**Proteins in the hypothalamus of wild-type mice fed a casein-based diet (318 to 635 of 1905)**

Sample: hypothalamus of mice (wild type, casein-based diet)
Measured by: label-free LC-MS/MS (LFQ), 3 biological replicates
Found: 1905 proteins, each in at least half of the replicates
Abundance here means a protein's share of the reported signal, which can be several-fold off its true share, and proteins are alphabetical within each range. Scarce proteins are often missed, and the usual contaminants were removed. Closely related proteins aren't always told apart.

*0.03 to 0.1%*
AP2-associated protein kinase 1 (Aak1); Acetyl-CoA acetyltransferase, cytosolic (Acat2); Long-chain-fatty-acid--CoA ligase 6 (Acsl6); Alpha-actinin-1 (Actn1); Beta-centractin (Actr1b); Actin-related protein 2 (Actr2); Actin-related protein 3 (Actr3); Beta-adducin (Add2); Adenosylhomocysteinase (Ahcy); Jouberin (Ahi1); Adenylate kinase isoenzyme 1 (Ak1); Aldo-keto reductase family 1 member A1 (Akr1a1); Cytosolic 10-formyltetrahydrofolate dehydrogenase (Aldh1l1); Methylmalonate-semialdehyde/malonate-semialdehyde dehydrogenase [acylating], mitochondrial (Aldh6a1); Alpha-aminoadipic semialdehyde dehydrogenase (Aldh7a1); Annexin A5 (Anxa5); Annexin A6 (Anxa6); Apolipoprotein E (Apoe); Actin-related protein 2/3 complex subunit 1A (Arpc1a); Isoaspartyl peptidase/L-asparaginase (Asrgl1); Argininosuccinate synthase (Ass1); Plasma membrane calcium-transporting ATPase 1 (Atp2b1); ATP synthase F(1) complex subunit epsilon, mitochondrial (Atp5f1e); ATPase inhibitor, mitochondrial (Atp5if1); ATP synthase peripheral stalk subunit F6, mitochondrial (Atp5pf); V-type proton ATPase subunit D (Atp6v1d); V-type proton ATPase subunit E 1 (Atp6v1e1).
V-type proton ATPase subunit G 2 (Atp6v1g2); Phospholipid-transporting ATPase IA (Atp8a1); Voltage-dependent calcium channel subunit alpha-2/delta-1 (Cacna2d1); Cell adhesion molecule 2 (Cadm2); Calcium/calmodulin-dependent protein kinase type II subunit delta (Camk2d); CaM kinase-like vesicle-associated protein (Camkv); F-actin-capping protein subunit alpha-2 (Capza2); F-actin-capping protein subunit beta (Capzb); Cell division control protein 42 homolog (Cdc42); Cofilin-2 (Cfl2); CDGSH iron-sulfur domain-containing protein 1 (Cisd1); Clathrin light chain B (Cltb); Coronin-1C (Coro1c); Coactosin-like protein (Cotl1); Cytochrome c oxidase subunit 6A1, mitochondrial (Cox6a1); Cytochrome c oxidase subunit 6C (Cox6c); Carboxypeptidase E (Cpe); Cysteine-rich protein 2 (Crip2); Ketimine reductase mu-crystallin (Crym); Catenin alpha-2 (Ctnna2); Catenin beta-1 (Ctnnb1); Cathepsin D (Ctsd); Cytochrome b5 type B (Cyb5b); Cytoplasmic FMR1-interacting protein 2 (Cyfip2); CYFIP-related Rac1 interactor B (Cyrib); Dynactin subunit 1 (Dctn1); Dynactin subunit 2 (Dctn2).
Dihydrolipoyllysine-residue succinyltransferase component of 2-oxoglutarate dehydrogenase complex, mitochondrial (Dlst); Auxilin (Dnajc6); Dynamin-3 (Dnm3); Destrin (Dstn); Elongation factor 1-gamma (Eef1g); Eukaryotic initiation factor 4A-II (Eif4a2); Eukaryotic translation initiation factor 5A-1 (Eif5a/Eif5a2); Band 4.1-like protein 1 (Epb41l1); Band 4.1-like protein 2 (Epb41l2); S-formylglutathione hydrolase (Esd); Electron transfer flavoprotein subunit alpha, mitochondrial (Etfa); Electron transfer flavoprotein subunit beta (Etfb); Fatty acid-binding protein 5 (Fabp5); Glutamate decarboxylase 1 (Gad1); Gap junction alpha-1 protein (Gja1); Glyoxalase domain-containing protein 4 (Glod4); Glutaminase kidney isoform, mitochondrial (Gls); Guanine nucleotide-binding protein G(i) subunit alpha-1 (Gnai1); Guanine nucleotide-binding protein G(q) subunit alpha (Gnaq); Guanine nucleotide-binding protein G(z) subunit alpha (Gnaz); Guanine nucleotide-binding protein G(I)/G(S)/G(O) subunit gamma-12 (Gng12); Neuronal membrane glycoprotein M6-b (Gpm6b); Glutathione S-transferase Mu 5 (Gstm5); Trifunctional enzyme subunit beta, mitochondrial (Hadhb); Heterogeneous nuclear ribonucleoprotein A1 (Hnrnpa1); Heterogeneous nuclear ribonucleoprotein D0 (Hnrnpd); Heterogeneous nuclear ribonucleoprotein H2 (Hnrnph2).
Heterogeneous nuclear ribonucleoprotein L (Hnrnpl); Hypoxanthine-guanine phosphoribosyltransferase (Hprt1); GTPase HRas (Hras); Isocitrate dehydrogenase [NADP] cytoplasmic (Idh1); Isocitrate dehydrogenase [NADP], mitochondrial (Idh2); Protein IMPACT (Impact); Neural cell adhesion molecule L1 (L1cam); Prelamin-A/C (Lmna); Lymphocyte antigen 6H (Ly6h); Myelin-associated glycoprotein (Mag); Microtubule-associated protein RP/EB family member 3 (Mapre3); Myristoylated alanine-rich C-kinase substrate (Marcks); Matrin-3 (Matr3); Mitochondrial carrier homolog 2 (Mtch2); Alpha-soluble NSF attachment protein (Napa); Gamma-soluble NSF attachment protein (Napg); Neural cell adhesion molecule 2 (Ncam2); Protein NDRG1 (Ndrg1); NADH dehydrogenase [ubiquinone] 1 alpha subcomplex subunit 12 (Ndufa12); NADH dehydrogenase [ubiquinone] 1 alpha subcomplex subunit 13 (Ndufa13); NADH dehydrogenase [ubiquinone] 1 alpha subcomplex subunit 8 (Ndufa8); NADH dehydrogenase [ubiquinone] 1 beta subcomplex subunit 10 (Ndufb10); NADH dehydrogenase [ubiquinone] iron-sulfur protein 3, mitochondrial (Ndufs3); NADH dehydrogenase [ubiquinone] iron-sulfur protein 6, mitochondrial (Ndufs6); NADH dehydrogenase [ubiquinone] flavoprotein 2, mitochondrial (Ndufv2); Neuronal growth regulator 1 (Negr1); Protein NipSnap homolog 1 (Nipsnap1).
Nucleoside diphosphate kinase B (Nme2); Nucleophosmin (Npm1); NSFL1 cofactor p47 (Nsfl1c); Neurotrimin (Ntm); Dynamin-like GTPase OPA1, mitochondrial (Opa1); Succinyl-CoA:3-ketoacid coenzyme A transferase 1, mitochondrial (Oxct1); Polyadenylate-binding protein 1 (Pabpc1); Platelet-activating factor acetylhydrolase IB subunit beta (Pafah1b1); Platelet-activating factor acetylhydrolase IB subunit alpha2 (Pafah1b2); Poly(rC)-binding protein 2 (Pcbp2); Protein-L-isoaspartate(D-aspartate) O-methyltransferase (Pcmt1); Chronophin (Pdxp); Astrocytic phosphoprotein PEA-15 (Pea15); Profilin-2 (Pfn2); Membrane-associated progesterone receptor component 1 (Pgrmc1); Prohibitin-2 (Phb2); D-3-phosphoglycerate dehydrogenase (Phgdh); Phytanoyl-CoA hydroxylase-interacting protein-like (Phyhipl); Phosphatidylinositol transfer protein alpha isoform (Pitpna); Plectin (Plec); Inorganic pyrophosphatase (Ppa1); Thioredoxin-dependent peroxide reductase, mitochondrial (Prdx3); Prolyl endopeptidase-like (Prepl); cAMP-dependent protein kinase catalytic subunit beta (Prkacb); cAMP-dependent protein kinase type II-alpha regulatory subunit (Prkar2a); cAMP-dependent protein kinase type II-beta regulatory subunit (Prkar2b); Proteasome subunit alpha type-1 (Psma1).
Receptor-type tyrosine-protein phosphatase zeta (Ptprz1); Ras-related protein Rab-10 (Rab10); Ras-related protein Rab-11B (Rab11b/Rab11a); Ras-related protein Rab-14 (Rab14); Ras-related protein Rab-3C (Rab3c); Ras-related protein Rab-5A (Rab5a); Ras-related protein Rab-7a (Rab7a); Small ribosomal subunit protein RACK1 (Rack1); Ras-related protein Rap-1b (Rap1b); Rho-related GTP-binding protein RhoG (Rhog); Large ribosomal subunit protein P2 (Rplp2); Ubiquitin-ribosomal protein eS31 fusion protein (Rps27a); Small ribosomal subunit protein uS3 (Rps3); Small ribosomal subunit protein uS2 (Rpsa); Protein RUFY3 (Rufy3); Succinate dehydrogenase [ubiquinone] iron-sulfur subunit, mitochondrial (Sdhb); Septin-8 (Septin8); Splicing factor, proline- and glutamine-rich (Sfpq); Sideroflexin-3 (Sfxn3); Sideroflexin-5 (Sfxn5); Endophilin-B2 (Sh3glb2); Tyrosine-protein phosphatase non-receptor type substrate 1 (Sirpa); Mitochondrial glutamate carrier 2 (Slc25a18); Mitochondrial glutamate carrier 1 (Slc25a22); Sodium- and chloride-dependent GABA transporter 1 (Slc6a1); Stathmin (Stmn1); Synaptogyrin-3 (Syngr3).
Tropomyosin alpha-3 chain (Tpm3); Tubulin polymerization-promoting protein family member 3 (Tppp3); Tubulin beta-6 chain (Tubb6); Thioredoxin (Txn); Ubiquitin-conjugating enzyme E2 N (Ube2n); Ubiquilin-2 (Ubqln2); Cytochrome b-c1 complex subunit 7 (Uqcrb).

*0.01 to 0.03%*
Alanine--tRNA ligase, cytoplasmic (Aars1); 3-ketoacyl-CoA thiolase, mitochondrial (Acaa2); Long-chain specific acyl-CoA dehydrogenase, mitochondrial (Acadl); Disintegrin and metalloproteinase domain-containing protein 22 (Adam22); Alcohol dehydrogenase class-3 (Adh5); CD166 antigen (Alcam); 4-trimethylaminobutyraldehyde dehydrogenase (Aldh9a1); AP-1 complex subunit beta-1 (Ap1b1); Rho GTPase-activating protein 1 (Arhgap1).
Actin-related protein 2/3 complex subunit 2 (Arpc2); Bifunctional purine biosynthesis protein ATIC (Atic); Plasma membrane calcium-transporting ATPase 4 (Atp2b4); ATP synthase F(0) complex subunit e, mitochondrial (Atp5me); ATP synthase F(0) complex subunit k, mitochondrial (Atp5mk); Methylglutaconyl-CoA hydratase, mitochondrial (Auh); Vasopressin-neurophysin 2-copeptin (Avp); Breast carcinoma-amplified sequence 1 homolog (Bcas1); D-beta-hydroxybutyrate dehydrogenase, mitochondrial (Bdh1).
3'(2'),5'-bisphosphate nucleotidase 1 (Bpnt1); Calcyclin-binding protein (Cacybp); Cell adhesion molecule 1 (Cadm1); Cell adhesion molecule 4 (Cadm4); Adenylyl cyclase-associated protein 2 (Cap2); Caskin-1 (Caskin1); Phosphatidate cytidylyltransferase 2 (Cds2); UMP-CMP kinase (Cmpk1); CB1 cannabinoid receptor-interacting protein 1 (Cnrip1).
COP9 signalosome complex subunit 4 (Cops4); Coronin-1A (Coro1a); Complexin-2 (Cplx2); C-terminal-binding protein 1 (Ctbp1); Src substrate cortactin (Cttn); Drebrin (Dbn1); D-dopachrome decarboxylase (Ddt); Spliceosome RNA helicase Ddx39b (Ddx39b); Probable ATP-dependent RNA helicase DDX5 (Ddx5).
Disks large homolog 1 (Dlg1); Disks large homolog 4 (Dlg4); DmX-like protein 2 (Dmxl2); DnaJ homolog subfamily A member 2 (Dnaja2); Enoyl-CoA hydratase, mitochondrial (Echs1); Elongation factor 1-beta (Eef1b); Eukaryotic translation initiation factor 4H (Eif4h); Flotillin-1 (Flot1); Flotillin-2 (Flot2).
FXYD domain-containing ion transport regulator 6 (Fxyd6); Lysosomal alpha-glucosidase (Gaa); Ganglioside-induced differentiation-associated protein 1 (Gdap1); Lactoylglutathione lyase (Glo1); Glia maturation factor beta (Gmfb); Guanine nucleotide-binding protein G(s) subunit alpha isoforms short (Gnas); Guanine nucleotide-binding protein G(I)/G(S)/G(O) subunit gamma-3 (Gng3); Glycerol-3-phosphate dehydrogenase 1-like protein (Gpd1l); Hydroxyacylglutathione hydrolase, mitochondrial (Hagh).
Huntingtin-associated protein 1 (Hap1); Haloacid dehalogenase-like hydrolase domain-containing protein 2 (Hdhd2); Heterogeneous nuclear ribonucleoprotein M (Hnrnpm); Hippocalcin-like protein 1 (Hpcal1); Inositol monophosphatase 1 (Impa1); Kinesin-like protein KIF21A (Kif21a); Kinesin-like protein KIF2A (Kif2a); Importin subunit beta-1 (Kpnb1); Cytosol aminopeptidase (Lap3).
LIM and SH3 domain protein 1 (Lasp1); Mitochondrial proton/calcium exchanger protein (Letm1); Leucine-rich glioma-inactivated protein 1 (Lgi1); Lamin-B1 (Lmnb1); Leukotriene A-4 hydrolase (Lta4h); Core histone macro-H2A.1 (Macroh2a1); Amine oxidase [flavin-containing] A (Maoa); Amine oxidase [flavin-containing] B (Maob); Microtubule-associated protein 4 (Map4).
Myelin-associated oligodendrocyte basic protein (Mobp); ATP synthase F(0) complex subunit 8 (Mtatp8); Myotrophin (Mtpn); Myosin light polypeptide 6 (Myl6); Asparagine--tRNA ligase, cytoplasmic (Nars1); NAD(P)H-hydrate epimerase (Naxe); Nck-associated protein 1 (Nckap1); Nucleolin (Ncl); NADH dehydrogenase [ubiquinone] 1 alpha subcomplex subunit 2 (Ndufa2).
NADH dehydrogenase [ubiquinone] 1 alpha subcomplex subunit 5 (Ndufa5); NADH dehydrogenase [ubiquinone] 1 alpha subcomplex subunit 6 (Ndufa6); NADH dehydrogenase [ubiquinone] 1 beta subcomplex subunit 4 (Ndufb4); NADH dehydrogenase [ubiquinone] iron-sulfur protein 5 (Ndufs5); NADH dehydrogenase [ubiquinone] iron-sulfur protein 8, mitochondrial (Ndufs8); Neuroplastin (Nptn); Neuronal cell adhesion molecule (Nrcam); Oligodendrocyte-myelin glycoprotein (Omg); Protein disulfide-isomerase (P4hb).
Serine/threonine-protein kinase PAK 1 (Pak1); Paralemmin-1 (Palm); Protein PALS2 (Pals2); Peptidyl-glycine alpha-amidating monooxygenase (Pam); ATP-dependent 6-phosphofructokinase, liver type (Pfkl); 6-phosphogluconate dehydrogenase, decarboxylating (Pgd); Peptidyl-prolyl cis-trans isomerase D (Ppid); Protein phosphatase 1 regulatory subunit 7 (Ppp1r7); Serine/threonine-protein phosphatase 2A 55 kDa regulatory subunit B alpha isoform (Ppp2r2a).
Protein kinase C beta type (Prkcb); Ribose-phosphate pyrophosphokinase 1 (Prps1); Proline-rich transmembrane protein 2 (Prrt2); Prosaposin (Psap); Phosphoserine aminotransferase (Psat1); Proteasome subunit alpha type-5 (Psma5); Proteasome subunit alpha type-6 (Psma6); Proteasome subunit alpha type-7 (Psma7); Proteasome subunit beta type-1 (Psmb1).
Prostaglandin E synthase 3 (Ptges3); Serine/threonine-protein phosphatase 2A activator (Ptpa); Glycogen phosphorylase, muscle form (Pygm); Ras-related protein Ral-A (Rala); Ran-specific GTPase-activating protein (Ranbp1); Rho-related GTP-binding protein RhoB (Rhob); 2-iminobutanoate/2-iminopropanoate deaminase (Rida); Ribonuclease inhibitor (Rnh1); Large ribosomal subunit protein uL10 (Rplp0).
Large ribosomal subunit protein P1 (Rplp1); Small ribosomal subunit protein eS1 (Rps3a); Small ribosomal subunit protein eS4 (Rps4x); Small ribosomal subunit protein eS7 (Rps7); Sorting and assembly machinery component 50 homolog (Samm50); Serine--tRNA ligase, cytoplasmic (Sars1); Secretory carrier-associated membrane protein 1 (Scamp1); Saccharopine dehydrogenase-like oxidoreductase (Sccpdh); Septin-11 (Septin11).
Sideroflexin-1 (Sfxn1); SH3 domain-binding glutamic acid-rich-like protein 3 (Sh3bgrl3); S-phase kinase-associated protein 1 (Skp1); Vesicular glutamate transporter 2 (Slc17a6); Solute carrier family 2, facilitated glucose transporter member 3 (Slc2a3); Synaptosomal-associated protein 47 (Snap47); Sepiapterin reductase (Spr); Hsc70-interacting protein (St13); Synaptogyrin-1 (Syngr1).
Transaldolase (Taldo1); Transcription elongation factor A protein-like 5 (Tceal5); Mitochondrial import inner membrane translocase subunit Tim9 (Timm9); Talin-2 (Tln2); Thymosin beta-10 (Tmsb10); Thymosin beta-4 (Tmsb4x); Thioredoxin-like protein 1 (Txnl1); Ubiquitin-conjugating enzyme E2 variant 1 (Ube2v1); Cytochrome b-c1 complex subunit 9 (Uqcr10).
Cytochrome b-c1 complex subunit 8 (Uqcrq); Vesicle-associated membrane protein-associated protein A (Vapa); Vesicle-associated membrane protein-associated protein B (Vapb); Vacuolar protein sorting-associated protein 35 (Vps35); WD repeat-containing protein 7 (Wdr7).